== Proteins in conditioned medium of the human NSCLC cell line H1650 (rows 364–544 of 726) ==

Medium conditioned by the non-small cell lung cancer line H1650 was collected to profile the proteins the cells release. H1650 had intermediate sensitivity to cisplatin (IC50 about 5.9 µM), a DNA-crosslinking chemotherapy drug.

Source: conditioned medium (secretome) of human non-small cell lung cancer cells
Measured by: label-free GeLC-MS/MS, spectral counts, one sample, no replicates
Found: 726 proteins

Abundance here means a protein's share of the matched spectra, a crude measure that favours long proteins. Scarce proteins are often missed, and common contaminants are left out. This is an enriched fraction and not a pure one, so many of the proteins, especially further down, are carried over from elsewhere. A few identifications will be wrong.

Eukaryotic translation initiation factor 3 subunit G (EIF3G): 0.064%, known location: cytoplasm and nucleus; Cysteine and glycine-rich protein 1 (CSRP1): 0.064%, known location: nucleus; Amino acid transporter heavy chain SLC3A2 (SLC3A2): 0.064%, known location: apical cell membrane and cell membrane; Histone H4 (H4C1): 0.064%, known location: nucleus and chromosome; Quinone oxidoreductase (CRYZ): 0.064%, known location: cytoplasm; Large ribosomal subunit protein uL11 (RPL12): 0.064%, known location: cytoplasm; Protein FAM3C (FAM3C): 0.064%, known location: secreted and cytoplasmic vesicle; CD59 glycoprotein (CD59): 0.064%, known location: cell membrane and secreted; Gamma-glutamylcyclotransferase (GGCT): 0.064%; Cadherin-1 (CDH1): 0.064%, known location: cell junction and adherens junction; Cysteine and histidine-rich domain-containing protein 1 (CHORDC1): 0.064%; 26S proteasome non-ATPase regulatory subunit 12 (PSMD12): 0.064%; Elongation factor 1-delta (EEF1D): 0.064%, known location: nucleus; Small ribosomal subunit protein uS2 (RPSA): 0.064%, known location: cell membrane and cytoplasm; Ubiquitin-conjugating enzyme E2 variant 1 (UBE2V1): 0.064%, known location: nucleus; Prostaglandin E synthase 3 (PTGES3): 0.064%, known location: cytoplasm; Prostaglandin reductase 1 (PTGR1): 0.064%, known location: cytoplasm; Interleukin enhancer-binding factor 2 (ILF2): 0.064%, known location: nucleus and nucleolus; Clathrin light chain B (CLTB): 0.064%, known location: cytoplasmic vesicle membrane and membrane; Deoxyribonuclease TATDN1 (TATDN1): 0.064%, known location: nucleus; 28 kDa heat- and acid-stable phosphoprotein (PDAP1): 0.064%; UDP-N-acetylhexosamine pyrophosphorylase (UAP1): 0.064%, known location: cytoplasm and cytosol; Protein S100-A10 (S100A10): 0.064%; Integrin beta-1 (ITGB1): 0.064%, known location: cell membrane and cell projection; Ras-related protein Rab-7a (RAB7A): 0.064%, known location: cytoplasmic vesicle and phagosome membrane; Coiled-coil domain-containing protein 124 (CCDC124): 0.064%, known location: cytoplasm and cytoskeleton; Thioredoxin-dependent peroxide reductase, mitochondrial (PRDX3): 0.064%, known location: mitochondrion and cytoplasm; BOS complex subunit NOMO2 (NOMO2): 0.064%, known location: endoplasmic reticulum; Tubulointerstitial nephritis antigen-like (TINAGL1): 0.064%, known location: secreted; Protein S100-A4 (S100A4): 0.064%, known location: secreted and nucleus.
Serpin B5 (SERPINB5): 0.064%, known location: secreted and extracellular space; Cytoplasmic dynein 1 heavy chain 1 (DYNC1H1): 0.064%, known location: cytoplasm and cytoskeleton; Nuclear autoantigenic sperm protein (NASP): 0.064%, known location: cytoplasm and nucleus; Importin-9 (IPO9): 0.064%, known location: cytoplasm and nucleus; Transcription intermediary factor 1-beta (TRIM28): 0.064%, known location: nucleus; Small ribosomal subunit protein eS21 (RPS21): 0.064%, known location: cytoplasm and cytosol; 26S proteasome non-ATPase regulatory subunit 6 (PSMD6): 0.064%; AP-2 complex subunit beta (AP2B1): 0.064%, known location: cell membrane and membrane; Thimet oligopeptidase (THOP1): 0.064%, known location: cytoplasm; Glyoxalase domain-containing protein 4 (GLOD4): 0.064%, known location: mitochondrion; Serglycin (SRGN): 0.064%, known location: cytoplasmic granule and cytolytic granule; NAD(P)H dehydrogenase [quinone] 1 (NQO1): 0.064%, known location: cytoplasm and cytosol; Interstitial collagenase (MMP1): 0.064%, known location: secreted and extracellular space; Importin-5 (IPO5): 0.064%, known location: cytoplasm and nucleus; Endoplasmic reticulum aminopeptidase 1 (ERAP1): 0.064%, known location: endoplasmic reticulum; Endoplasmic reticulum aminopeptidase 2 (ERAP2): 0.064%, known location: endoplasmic reticulum; Coatomer subunit alpha (COPA): 0.064%, known location: cytoplasm and Golgi; Phosphopentomutase (PGM2): 0.064%, known location: cytoplasm and cytosol; Carboxypeptidase A4 (CPA4): 0.064%, known location: secreted; GDP-L-fucose synthase (GFUS): 0.064%; Isoleucine--tRNA ligase, cytoplasmic (IARS1): 0.064%, known location: cytoplasm and cytosol; Four and a half LIM domains protein 2 (FHL2): 0.064%, known location: cytoplasm and nucleus; Lysosomal Pro-X carboxypeptidase (PRCP): 0.064%, known location: lysosome; Myosin regulatory light chain 12A (MYL12A): 0.064%; Protein CDV3 homolog (CDV3): 0.064%, known location: cytoplasm; Histone-binding protein RBBP7 (RBBP7): 0.064%, known location: nucleus; Kunitz-type protease inhibitor 1 (SPINT1): 0.064%, known location: secreted and cytoplasm; Protocadherin Fat 1 (FAT1): 0.064%, known location: cell membrane and nucleus; Kinectin (KTN1): 0.064%, known location: endoplasmic reticulum; Cysteine-rich motor neuron 1 protein (CRIM1): 0.064%, known location: secreted and cell membrane.
Small nuclear ribonucleoprotein Sm D2 (SNRPD2): 0.055%, known location: cytoplasm and cytosol; Eukaryotic translation initiation factor 2 subunit 3 (EIF2S3): 0.055%, known location: cytoplasm and cytosol; Endoribonuclease LACTB2 (LACTB2): 0.055%, known location: mitochondrion; Deoxyuridine 5'-triphosphate nucleotidohydrolase, mitochondrial (DUT): 0.055%, known location: nucleus and mitochondrion; Destrin (DSTN): 0.055%; Heterogeneous nuclear ribonucleoprotein H (HNRNPH1): 0.055%, known location: nucleus and nucleoplasm; TATA-binding protein-associated factor 2N (TAF15): 0.055%, known location: nucleus and cytoplasm; 26S proteasome regulatory subunit 4 (PSMC1): 0.055%, known location: cytoplasm and nucleus; Metallothionein-1X (MT1X): 0.055%; NIF3-like protein 1 (NIF3L1): 0.055%, known location: cytoplasm and nucleus; Eukaryotic translation initiation factor 3 subunit I (EIF3I): 0.055%, known location: cytoplasm; Large ribosomal subunit protein eL30 (RPL30): 0.055%, known location: cytoplasm; Pro-glucagon (GCG): 0.055%, known location: secreted; Tyrosine-protein kinase receptor UFO (AXL): 0.055%, known location: cell membrane; Lactadherin (MFGE8): 0.055%, known location: membrane and secreted; Elongin-B (ELOB): 0.055%, known location: nucleus; Peptidyl-prolyl cis-trans isomerase FKBP5 (FKBP5): 0.055%, known location: cytoplasm and nucleus; Glutathione S-transferase P (GSTP1): 0.055%, known location: cytoplasm and mitochondrion; Protein transport protein Sec23A (SEC23A): 0.055%, known location: cytoplasmic vesicle and copii-coated vesicle membrane; Beta-hexosaminidase subunit alpha (HEXA): 0.055%, known location: lysosome; Far upstream element-binding protein 1 (FUBP1): 0.055%, known location: nucleus; Poliovirus receptor (PVR): 0.055%, known location: cell membrane and secreted; Peroxidasin homolog (PXDN): 0.055%, known location: secreted and extracellular space; 45 kDa calcium-binding protein (SDF4): 0.055%, known location: Golgi and cytoplasm; Small ubiquitin-related modifier 2 (SUMO2): 0.055%, known location: nucleus and pml body; Ubiquitin-like protein ISG15 (ISG15): 0.055%, known location: cytoplasm and secreted; Dynein light chain 1, cytoplasmic (DYNLL1): 0.055%, known location: cytoplasm and cytoskeleton; Superoxide dismutase [Mn], mitochondrial (SOD2): 0.055%, known location: mitochondrion; Protein TFG (TFG): 0.055%, known location: endoplasmic reticulum; Polypyrimidine tract-binding protein 1 (PTBP1): 0.055%, known location: nucleus.
CD109 antigen (CD109): 0.055%, known location: cell membrane; Serine/threonine-protein phosphatase 2A 65 kDa regulatory subunit A alpha isoform (PPP2R1A): 0.055%, known location: cytoplasm and nucleus; Isocitrate dehydrogenase [NADP] cytoplasmic (IDH1): 0.055%, known location: cytoplasm and cytosol; Mammalian ependymin-related protein 1 (EPDR1): 0.055%, known location: lysosome and secreted; Actin-related protein 2/3 complex subunit 4 (ARPC4): 0.055%, known location: cytoplasm and cytoskeleton; Serpin B8 (SERPINB8): 0.055%, known location: cytoplasm; Acylamino-acid-releasing enzyme (APEH): 0.055%, known location: cytoplasm; CYFIP-related Rac1 interactor B (CYRIB): 0.055%, known location: membrane and mitochondrion; Microtubule-associated protein RP/EB family member 1 (MAPRE1): 0.055%, known location: cytoplasm and cytoskeleton; Urokinase-type plasminogen activator (PLAU): 0.055%, known location: secreted; Multifunctional protein CAD (CAD): 0.055%, known location: cytoplasm and nucleus; Vesicular integral-membrane protein VIP36 (LMAN2): 0.055%, known location: endoplasmic reticulum and Golgi; Putative protein-lysine deacylase ABHD14B (ABHD14B): 0.055%, known location: cytoplasm and nucleus; BolA-like protein 2 (BOLA2): 0.055%, known location: cytoplasm and nucleus; Cytochrome c (CYCS): 0.055%, known location: mitochondrion; Dihydropyrimidinase-related protein 2 (DPYSL2): 0.055%, known location: cytoplasm and cytosol; Proteasome subunit beta type-6 (PSMB6): 0.055%, known location: cytoplasm and nucleus; Guanine nucleotide-binding protein G(I)/G(S)/G(T) subunit beta-1 (GNB1): 0.055%; Acireductone dioxygenase (ADI1): 0.055%, known location: cytoplasm and nucleus; Succinyl-CoA:3-ketoacid coenzyme A transferase 1, mitochondrial (OXCT1): 0.046%, known location: mitochondrion; Cystatin-M (CST6): 0.046%, known location: secreted; Pyridoxal kinase (PDXK): 0.046%, known location: cytoplasm and cytosol; F-actin-capping protein subunit alpha-1 (CAPZA1): 0.046%, known location: cytoplasm and cytoskeleton; F-box only protein 2 (FBXO2): 0.046%, known location: cytoplasm and microsome membrane; RNA-binding protein FUS (FUS): 0.046%, known location: nucleus; Aspartyl aminopeptidase (DNPEP): 0.046%, known location: cytoplasm; Nascent polypeptide-associated complex subunit alpha (NACA): 0.046%, known location: cytoplasm and nucleus; Protein canopy homolog 2 (CNPY2): 0.046%, known location: endoplasmic reticulum; Mitotic checkpoint protein BUB3 (BUB3): 0.046%, known location: nucleus and chromosome; Adenylate kinase 2, mitochondrial (AK2): 0.046%, known location: mitochondrion.
Basigin (BSG): 0.046%, known location: melanosome and cell membrane; Nucleosome assembly protein 1-like 1 (NAP1L1): 0.046%, known location: nucleus and melanosome; Biotinidase (BTD): 0.046%, known location: secreted and extracellular space; Carboxymethylenebutenolidase homolog (CMBL): 0.046%, known location: cytoplasm and cytosol; Tubulin-folding cofactor B (TBCB): 0.046%, known location: cytoplasm and cytoskeleton; Serine/threonine-protein phosphatase 2A activator (PTPA): 0.046%, known location: cytoplasm and nucleus; Eukaryotic translation initiation factor 6 (EIF6): 0.046%, known location: cytoplasm and nucleus; Elongation factor 1-beta (EEF1B2): 0.046%; SAP domain-containing ribonucleoprotein (SARNP): 0.046%, known location: nucleus; DnaJ homolog subfamily C member 8 (DNAJC8): 0.046%, known location: nucleus; Serine/threonine-protein phosphatase CPPED1 (CPPED1): 0.046%, known location: cytoplasm; Signal recognition particle 9 kDa protein (SRP9): 0.046%, known location: cytoplasm; Cystatin-B (CSTB): 0.046%, known location: cytoplasm and nucleus; Prefoldin subunit 2 (PFDN2): 0.046%, known location: nucleus and cytoplasm; Reticulon-4 (RTN4): 0.046%, known location: endoplasmic reticulum and cell membrane; Jupiter microtubule associated homolog 1 (JPT1): 0.046%, known location: nucleus and cytoplasm; Prefoldin subunit 3 (VBP1): 0.046%, known location: cytoplasm and nucleus; Nicotinate-nucleotide pyrophosphorylase [carboxylating] (QPRT): 0.046%; Small ribosomal subunit protein uS8 (RPS15A): 0.046%, known location: cytoplasm and nucleus; Peptidyl-prolyl cis-trans isomerase FKBP2 (FKBP2): 0.046%, known location: endoplasmic reticulum; Elongin-C (ELOC): 0.046%, known location: nucleus; Eukaryotic translation initiation factor 4B (EIF4B): 0.046%; 3-ketoacyl-CoA thiolase, mitochondrial (ACAA2): 0.046%, known location: mitochondrion; m7GpppX diphosphatase (DCPS): 0.046%, known location: cytoplasm and nucleus; Drebrin-like protein (DBNL): 0.046%, known location: cytoplasm and cytoskeleton; Splicing factor, proline- and glutamine-rich (SFPQ): 0.046%, known location: nucleus and cytoplasm; Glutamine synthetase (GLUL): 0.046%, known location: cytoplasm and cytosol; Progranulin (GRN): 0.046%, known location: secreted and lysosome; Insulin-like growth factor-binding protein 7 (IGFBP7): 0.046%, known location: secreted; Aldo-keto reductase family 1 member A1 (AKR1A1): 0.046%, known location: cytoplasm and cytosol.
Multiple inositol polyphosphate phosphatase 1 (MINPP1): 0.046%, known location: endoplasmic reticulum and secreted; Acetyl-CoA acetyltransferase, cytosolic (ACAT2): 0.046%, known location: cytoplasm and cytosol; 3'(2'),5'-bisphosphate nucleotidase 1 (BPNT1): 0.046%; COP9 signalosome complex subunit 4 (COPS4): 0.046%, known location: cytoplasm and nucleus; Far upstream element-binding protein 2 (KHSRP): 0.046%, known location: nucleus and cytoplasm; Keratin, type I cytoskeletal 18 (KRT18): 0.046%, known location: nucleus and cytoplasm; Hsp90 co-chaperone Cdc37 (CDC37): 0.046%, known location: cytoplasm; 26S proteasome regulatory subunit 7 (PSMC2): 0.046%, known location: cytoplasm; Carboxypeptidase E (CPE): 0.046%, known location: cytoplasmic vesicle and secretory vesicle; DNA replication licensing factor MCM2 (MCM2): 0.046%, known location: nucleus and chromosome; Protein Niban 2 (NIBAN2): 0.046%, known location: cytoplasm and cytosol; Poly(rC)-binding protein 1 (PCBP1): 0.046%, known location: nucleus and cytoplasm; Chloride intracellular channel protein 1 (CLIC1): 0.046%, known location: nucleus and cytoplasm; Proteasome activator complex subunit 3 (PSME3): 0.046%, known location: nucleus and cytoplasm; 26S proteasome non-ATPase regulatory subunit 13 (PSMD13): 0.046%; Glucose-6-phosphate 1-dehydrogenase (G6PD): 0.046%, known location: cytoplasm and cytosol; Activator of 90 kDa heat shock protein ATPase homolog 1 (AHSA1): 0.046%, known location: cytoplasm and cytosol; Cleavage and polyadenylation specificity factor subunit 5 (NUDT21): 0.046%, known location: nucleus and cytoplasm; Vitamin K-dependent protein S (PROS1): 0.046%, known location: secreted; Clusterin (CLU): 0.046%, known location: secreted and cytoplasm; Microtubule-actin cross-linking factor 1, isoforms 1/2/3/4/5 (MACF1): 0.046%, known location: cytoplasm and cytoskeleton; Collagen alpha-1(XII) chain (COL12A1): 0.046%, known location: secreted and extracellular space; Procollagen C-endopeptidase enhancer 2 (PCOLCE2): 0.046%, known location: secreted; Ubiquitin-conjugating enzyme E2 K (UBE2K): 0.046%, known location: cytoplasm; Leucine-rich repeat flightless-interacting protein 1 (LRRFIP1): 0.046%, known location: nucleus and cytoplasm; Fatty acid synthase (FASN): 0.046%, known location: cytoplasm and melanosome; Ubiquitin carboxyl-terminal hydrolase 14 (USP14): 0.046%, known location: cytoplasm and cell membrane; Carbonyl reductase [NADPH] 1 (CBR1): 0.046%, known location: cytoplasm; Annexin A5 (ANXA5): 0.046%; Procathepsin L (CTSL): 0.046%, known location: lysosome and apical cell membrane.
Enoyl-CoA delta isomerase 1, mitochondrial (ECI1): 0.037%, known location: mitochondrion.